## CIRBP, Cold inducible RNA binding protein in Chlorocebus sabaeus

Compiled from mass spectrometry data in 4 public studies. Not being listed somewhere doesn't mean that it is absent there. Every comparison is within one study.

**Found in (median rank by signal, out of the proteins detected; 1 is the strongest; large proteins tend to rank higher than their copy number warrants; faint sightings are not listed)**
- COS-7 cells  rank 710 of 7900 (1 study)
- Vero E6 cells (Chlorocebus sabaeus with Severe acute respiratory syndrome coronavirus 2)  rank 780 of 4400 (3 studies, 640 to 3000)
- Vero E6 cells  rank 1700 of 5100 (2 studies, 920 to 2500)